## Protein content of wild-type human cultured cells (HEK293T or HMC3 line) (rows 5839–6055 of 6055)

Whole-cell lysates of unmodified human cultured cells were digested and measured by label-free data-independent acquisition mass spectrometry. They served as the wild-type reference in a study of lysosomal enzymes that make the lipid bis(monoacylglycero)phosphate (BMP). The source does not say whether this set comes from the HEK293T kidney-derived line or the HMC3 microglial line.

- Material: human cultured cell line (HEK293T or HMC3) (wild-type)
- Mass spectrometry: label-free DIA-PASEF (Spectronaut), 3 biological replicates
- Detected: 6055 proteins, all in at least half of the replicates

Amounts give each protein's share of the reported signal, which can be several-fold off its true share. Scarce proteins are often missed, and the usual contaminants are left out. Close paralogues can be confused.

ITPR3 (Inositol 1,4,5-trisphosphate-gated calcium channel ITPR3): 4.3 ppm; ALMS1 (Centrosome-associated protein ALMS1): 4.3 ppm; SECISBP2L (Selenocysteine insertion sequence-binding protein 2-like): 4.3 ppm; GZF1 (GDNF-inducible zinc finger protein 1): 4.3 ppm; SIK3 (Serine/threonine-protein kinase SIK3): 4.3 ppm; TTLL4 (Tubulin monoglutamylase TTLL4): 4.3 ppm; TTC28 (Tetratricopeptide repeat protein 28): 4.3 ppm; FNDC3B (Fibronectin type III domain-containing protein 3B): 4.3 ppm; NRP1 (Neuropilin-1): 4.3 ppm; PTP4A1 (Protein tyrosine phosphatase type IVA 1): 4.2 ppm.
CDKN2C (Cyclin-dependent kinase 4 inhibitor C): 4.2 ppm, detected in 2 of 3; DSC2 (Desmocollin-2): 4.2 ppm; NXT1 (NTF2-related export protein 1): 4.2 ppm; OTUB2 (Ubiquitin thioesterase OTUB2): 4.2 ppm; PLEKHF2 (Pleckstrin homology domain-containing family F member 2): 4.2 ppm; AP1G2 (AP-1 complex subunit gamma-like 2): 4.2 ppm; CYLD (Ubiquitin carboxyl-terminal hydrolase CYLD): 4.1 ppm; LIMD2 (LIM domain-containing protein 2): 4.1 ppm; LGALS3BP (Galectin-3-binding protein): 4.1 ppm; MYO9B (Unconventional myosin-IXb): 4.1 ppm.
CCDC174 (Coiled-coil domain-containing protein 174): 4.1 ppm; RBM47 (RNA-binding protein 47): 4.1 ppm; PAX6 (Paired box protein Pax-6): 4 ppm, detected in 2 of 3; TMEM87A (Transmembrane protein 87A): 4 ppm; NR2F1 (COUP transcription factor 1): 4 ppm; TENT2 (Poly(A) RNA polymerase GLD2): 4 ppm; ARL14EP (ARL14 effector protein): 4 ppm; KCTD2 (BTB/POZ domain-containing protein KCTD2): 4 ppm; INPP5B (Type II inositol 1,4,5-trisphosphate 5-phosphatase): 4 ppm; NQO2 (Ribosyldihydronicotinamide dehydrogenase [quinone]): 4 ppm.
AGRN (Agrin): 4 ppm; EML3 (Echinoderm microtubule-associated protein-like 3): 3.9 ppm; LIN54 (Protein lin-54 homolog): 3.9 ppm; ARRDC1 (Arrestin domain-containing protein 1): 3.9 ppm; LPCAT4 (Lysophospholipid acyltransferase LPCAT4): 3.9 ppm; PPP1R18 (Phostensin): 3.9 ppm; NSMAF (Protein FAN): 3.9 ppm; MCM8 (DNA helicase MCM8): 3.9 ppm; MLX (Max-like protein X): 3.9 ppm; VEZF1 (Vascular endothelial zinc finger 1): 3.9 ppm.
MTMR9 (Myotubularin-related protein 9): 3.9 ppm; IFT81 (Intraflagellar transport protein 81 homolog): 3.8 ppm; ARHGEF6 (ARHGEF6): 3.8 ppm; NRCAM (Neuronal cell adhesion molecule): 3.8 ppm; DPAGT1 (UDP-N-acetylglucosamine--dolichyl-phosphate N-acetylglucosaminephosphotransferase): 3.8 ppm; MON1A (Vacuolar fusion protein MON1 homolog A): 3.8 ppm; SREK1IP1 (Protein SREK1IP1): 3.8 ppm; MTMR12 (Myotubularin-related protein 12): 3.8 ppm; CEP95 (Centrosomal protein of 95 kDa): 3.8 ppm; ZFAND3 (AN1-type zinc finger protein 3): 3.8 ppm.
B3GLCT (Beta-1,3-glucosyltransferase): 3.8 ppm; APPL2 (DCC-interacting protein 13-beta): 3.8 ppm; LDHC (L-lactate dehydrogenase C chain): 3.8 ppm; BRCA1 (RING-type E3 ubiquitin transferase): 3.7 ppm; MBLAC2 (Acyl-coenzyme A thioesterase MBLAC2): 3.7 ppm; CIAO2A (Cytosolic iron-sulfur assembly component 2A): 3.7 ppm; TEPSIN (TEPSIN adaptor related protein complex 4 accessory protein): 3.7 ppm; TMED2 (Transmembrane emp24 domain-containing protein 2): 3.7 ppm; TSC22D3 (TSC22 domain family protein 3): 3.7 ppm; FBXL15 (F-box/LRR-repeat protein 15): 3.7 ppm, detected in 2 of 3.
PRKAB2 (5'-AMP-activated protein kinase subunit beta-2): 3.7 ppm; PRKAR1B (cAMP-dependent protein kinase type I-beta regulatory subunit): 3.7 ppm; PKN3 (Serine/threonine-protein kinase N3): 3.6 ppm; APTX (Aprataxin): 3.6 ppm; UBN1 (Ubinuclein-1): 3.6 ppm; FBXL19 (F-box/LRR-repeat protein 19): 3.6 ppm; CCDC186 (Coiled-coil domain-containing protein 186): 3.6 ppm; WDR45 (WD repeat domain phosphoinositide-interacting protein 4): 3.6 ppm; SMCR8 (Guanine nucleotide exchange protein SMCR8): 3.6 ppm; NBEA (Neurobeachin): 3.6 ppm.
ZCCHC10 (Zinc finger CCHC domain-containing protein 10): 3.6 ppm; PTPRS (Receptor-type tyrosine-protein phosphatase S): 3.6 ppm; ABITRAM (Protein Abitram): 3.6 ppm; AGGF1 (Angiogenic factor with G patch and FHA domains 1): 3.6 ppm; LDLRAP1 (Low density lipoprotein receptor adapter protein 1): 3.5 ppm; PPP1R12C (Protein phosphatase 1 regulatory subunit 12C): 3.5 ppm; RTTN (Rotatin): 3.5 ppm; DHRS1 (Dehydrogenase/reductase SDR family member 1): 3.5 ppm; WDR59 (GATOR2 complex protein WDR59): 3.5 ppm; S100PBP (S100P-binding protein): 3.4 ppm.
KIAA1191 (Putative monooxygenase p33MONOX): 3.4 ppm, detected in 2 of 3; STRADA (STE20-related kinase adapter protein alpha): 3.4 ppm; TMEM9 (Proton-transporting V-type ATPase complex assembly regulator TMEM9): 3.4 ppm, detected in 2 of 3; LIX1L (LIX1-like protein): 3.4 ppm; PEAK1 (Inactive tyrosine-protein kinase PEAK1): 3.4 ppm; PER1 (Period circadian protein homolog 1): 3.4 ppm; GFPT2 (Glutamine--fructose-6-phosphate aminotransferase [isomerizing] 2): 3.4 ppm; NCAM1 (Neural cell adhesion molecule 1): 3.4 ppm; TSC1 (Hamartin): 3.4 ppm; SDC2 (Syndecan-2): 3.4 ppm.
IFRD1 (Interferon-related developmental regulator 1): 3.3 ppm; HECA (Headcase protein homolog): 3.3 ppm, detected in 2 of 3; SNRK (SNF-related serine/threonine-protein kinase): 3.3 ppm; GSTM4 (Glutathione S-transferase Mu 4): 3.3 ppm, detected in 2 of 3; HPS3 (BLOC-2 complex member HPS3): 3.3 ppm; ARMC10 (Armadillo repeat-containing protein 10): 3.3 ppm; TCF3 (Transcription factor E2-alpha): 3.3 ppm; SLC2A1 (Solute carrier family 2, facilitated glucose transporter member 1): 3.3 ppm; CHPT1 (Cholinephosphotransferase 1): 3.3 ppm; CAMKK1 (Calcium/calmodulin-dependent protein kinase kinase 1): 3.3 ppm.
POP5 (Ribonuclease P/MRP protein subunit POP5): 3.3 ppm; NUS1 (Dehydrodolichyl diphosphate synthase complex subunit NUS1): 3.2 ppm; ZNF507 (Zinc finger protein 507): 3.2 ppm; BRCA2 (Truncated breast and ovarian cancer susceptibility protein 2): 3.2 ppm; ATM (Serine-protein kinase ATM): 3.2 ppm; PPFIA3 (Liprin-alpha-3): 3.2 ppm; SGK3 (Serine/threonine-protein kinase Sgk3): 3.2 ppm; INSR (Insulin receptor): 3.2 ppm; DENND4A (C-myc promoter-binding protein): 3.2 ppm; PIGO (GPI ethanolamine phosphate transferase 3, catalytic subunit): 3.2 ppm.
OPTN (Optineurin): 3.1 ppm; GOLIM4 (Golgi integral membrane protein 4): 3.1 ppm; ZNF770 (Zinc finger protein 770): 3.1 ppm; SERINC1 (Serine incorporator 1): 3.1 ppm; DCUN1D4 (DCN1-like protein 4): 3.1 ppm; SIL1 (Nucleotide exchange factor SIL1): 3.1 ppm; CTSH (Cathepsin H): 3 ppm; NEU3 (Sialidase-3): 3 ppm; GOLM1 (Golgi membrane protein 1): 3 ppm; ZNF217 (Zinc finger protein 217): 3 ppm, detected in 2 of 3.
MARCHF7 (E3 ubiquitin-protein ligase MARCHF7): 3 ppm; ZFP64 (Zinc finger protein 64): 3 ppm; CCDC28A (Coiled-coil domain-containing protein 28A): 3 ppm; KPNA5 (Importin subunit alpha-6): 3 ppm; DOCK6 (Dedicator of cytokinesis protein 6): 3 ppm; MCRS1 (Microspherule protein 1): 2.9 ppm; CLYBL (Citramalyl-CoA lyase, mitochondrial): 2.9 ppm; RLIM (E3 ubiquitin-protein ligase RLIM): 2.9 ppm; SLAIN1 (SLAIN motif-containing protein 1): 2.9 ppm; CAPN15 (Calpain-15): 2.9 ppm.
ARHGAP21 (Rho GTPase-activating protein 21): 2.9 ppm; ERBB2 (Receptor tyrosine-protein kinase erbB-2): 2.9 ppm; PLXNA1 (Plexin-A1): 2.9 ppm; ZBTB7A (Zinc finger and BTB domain-containing protein 7A): 2.8 ppm; CCDC57 (Coiled-coil domain-containing protein 57): 2.8 ppm, detected in 2 of 3; SP3 (Transcription factor Sp3): 2.8 ppm; FBXL3 (F-box/LRR-repeat protein 3): 2.8 ppm, detected in 2 of 3; MTG2 (Mitochondrial ribosome-associated GTPase 2): 2.8 ppm; SLC12A7 (Solute carrier family 12 member 7): 2.8 ppm; KAT5 (Histone acetyltransferase KAT5): 2.8 ppm.
CECR2 (Chromatin remodeling regulator CECR2): 2.8 ppm; TAX1BP1 (Tax1-binding protein 1): 2.8 ppm; TLK1 (Serine/threonine-protein kinase tousled-like 1): 2.7 ppm; MRNIP (MRN complex-interacting protein): 2.7 ppm; EAF1 (ELL-associated factor 1): 2.6 ppm; NFATC4 (Nuclear factor of activated T-cells, cytoplasmic 4): 2.6 ppm; ARHGAP12 (Rho GTPase-activating protein 12): 2.6 ppm; CLGN (Calmegin): 2.6 ppm; ASAP1 (Arf-GAP with SH3 domain, ANK repeat and PH domain-containing protein 1): 2.6 ppm; NCOR2 (Nuclear receptor corepressor 2): 2.5 ppm, detected in 2 of 3.
KANK2 (KN motif and ankyrin repeat domain-containing protein 2): 2.5 ppm; TYW1 (S-adenosyl-L-methionine-dependent tRNA 4-demethylwyosine synthase TYW1): 2.5 ppm; ZNF668 (Zinc finger protein 668): 2.5 ppm; HS6ST2 (Heparan-sulfate 6-O-sulfotransferase 2): 2.5 ppm; PTOV1 (Prostate tumor-overexpressed gene 1 protein): 2.4 ppm; FAM210B (Protein FAM210B, mitochondrial): 2.4 ppm; KIF18B (Kinesin-like protein KIF18B): 2.4 ppm; THUMPD2 (U6 snRNA (guanine-N(2))-methyltransferase THUMPD2): 2.4 ppm; SH2D4A (SH2 domain-containing protein 4A): 2.4 ppm; PKNOX1 (Homeobox protein PKNOX1): 2.3 ppm.
MON1B (Vacuolar fusion protein MON1 homolog B): 2.3 ppm; CPEB4 (Cytoplasmic polyadenylation element binding protein 4): 2.3 ppm; CALCOCO1 (Calcium-binding and coiled-coil domain-containing protein 1): 2.3 ppm; R3HCC1L (Coiled-coil domain-containing protein R3HCC1L): 2.3 ppm; KIRREL1 (Kin of IRRE-like protein 1): 2.3 ppm; PARL (Presenilin-associated rhomboid-like protein, mitochondrial): 2.3 ppm; AP4E1 (AP-4 complex subunit epsilon-1): 2.3 ppm, detected in 2 of 3; SLC39A7 (Zinc transporter SLC39A7): 2.2 ppm, detected in 2 of 3; GMPR (GMP reductase 1): 2.2 ppm; ITPR1 (Inositol 1,4,5-trisphosphate-gated calcium channel ITPR1): 2.2 ppm.
PCGF5 (Polycomb group RING finger protein 5): 2.2 ppm; MOCS1 (Molybdenum cofactor biosynthesis protein 1): 2.2 ppm; MTO1 (5-taurinomethyluridine-[tRNA] synthase subunit MTO1, mitochondrial): 2.1 ppm; TUBGCP5 (Gamma-tubulin complex component 5): 2.1 ppm; CKAP2L (Cytoskeleton-associated protein 2-like): 2.1 ppm; MLYCD (Malonyl-CoA decarboxylase, mitochondrial): 2.1 ppm; GLG1 (Golgi apparatus protein 1): 2.1 ppm; SH3PXD2A (SH3 and PX domain-containing protein 2A): 2.1 ppm; HELB (DNA helicase B): 2.1 ppm; DNAH12 (Dynein axonemal heavy chain 12): 2 ppm, detected in 2 of 3.
FGFR1OP2 (FGFR1 oncogene partner 2): 2 ppm; ZNF787 (Zinc finger protein 787): 1.9 ppm; IFT140 (Intraflagellar transport protein 140 homolog): 1.9 ppm; RMI1 (RecQ-mediated genome instability protein 1): 1.9 ppm; FOXP4 (Forkhead box protein P4): 1.8 ppm; PHLDB3 (Pleckstrin homology-like domain family B member 3): 1.8 ppm; RAB11FIP5 (Rab11 family-interacting protein 5): 1.8 ppm; GAS1 (Growth arrest-specific protein 1): 1.8 ppm; KCTD17 (BTB/POZ domain-containing protein KCTD17): 1.8 ppm, detected in 2 of 3; MYSM1 (Deubiquitinase MYSM1): 1.7 ppm.
KLHL41 (Kelch-like protein 41): 1.7 ppm; ZNF22 (Zinc finger protein 22): 1.7 ppm; RPL37 (Large ribosomal subunit protein eL37): 1.6 ppm; GEN1 (Flap endonuclease GEN homolog 1): 1.6 ppm, detected in 2 of 3; KBTBD4 (Kelch repeat and BTB domain-containing protein 4): 1.6 ppm; AHDC1 (Transcription factor Gibbin): 1.5 ppm; ADIPOR1 (Adiponectin receptor protein 1): 1.5 ppm; TGOLN2 (Trans-Golgi network integral membrane protein 2): 1.4 ppm; BASP1 (Brain acid soluble protein 1): 1.4 ppm; ANK2 (Ankyrin 2): 1.3 ppm.
NAT1 (Arylamine N-acetyltransferase 1): 1.3 ppm, detected in 2 of 3; ENDOD1 (Endonuclease domain-containing 1 protein): 1.3 ppm; RFXAP (Regulatory factor X-associated protein): 1.3 ppm; ZNFX1 (NFX1-type zinc finger-containing protein 1): 1.2 ppm; DIP2A (Disco-interacting protein 2 homolog A): 1.2 ppm; LAMB2 (Laminin subunit beta-2): 1.2 ppm; CCHCR1 (Coiled-coil alpha-helical rod protein 1): 1.2 ppm; STIM2 (Stromal interaction molecule 2): 1.1 ppm, detected in 2 of 3; CIC (Protein capicua homolog): 1.1 ppm, detected in 2 of 3; MED28 (Mediator of RNA polymerase II transcription subunit 28): 1.1 ppm, detected in 2 of 3.
DGAT1 (Diacylglycerol O-acyltransferase 1): 1.1 ppm, detected in 2 of 3; PLCG2 (1-phosphatidylinositol 4,5-bisphosphate phosphodiesterase gamma-2): 1 ppm; CRMP1 (Dihydropyrimidinase-related protein 1): 0.93 ppm; ZMYM6 (Zinc finger MYM-type protein 6): 0.61 ppm, detected in 2 of 3; ACAD10 (Acyl-CoA dehydrogenase family member 10): 0.59 ppm, detected in 2 of 3; SESTD1 (SEC14 domain and spectrin repeat-containing protein 1): 0.56 ppm, detected in 2 of 3; ERGIC3 (Endoplasmic reticulum-Golgi intermediate compartment protein 3): 0.29 ppm, detected in 2 of 3.